Title: Oryza sativa RPL5B Large ribosomal subunit protein uL18y

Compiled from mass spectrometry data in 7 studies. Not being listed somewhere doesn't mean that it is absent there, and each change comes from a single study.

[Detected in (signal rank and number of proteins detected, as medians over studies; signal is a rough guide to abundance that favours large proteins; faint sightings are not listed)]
  cultured cells: #62 of 1900 (1 study)
  shoot (Oryza sativa with Rhizoctonia solani): #150 of 4300 (1 study)
  shoot: #160 of 4300 (1 study)
  seedling: #180 of 4200 (1 study)
  seed: #1600 of 6000 (1 study)
  leaf: #2000 of 7700 (4 studies, 160 to 6000)

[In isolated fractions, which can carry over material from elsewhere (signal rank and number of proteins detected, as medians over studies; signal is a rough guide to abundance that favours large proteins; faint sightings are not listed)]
  shoot, extracellular vesicles: #380 of 3900 (1 study)
  shoot, extracellular vesicles (Oryza sativa with Rhizoctonia solani): #380 of 3300 (1 study)

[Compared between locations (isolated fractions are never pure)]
  seed vs leaf [Oryza sativa]: 3.2-fold higher (n=3)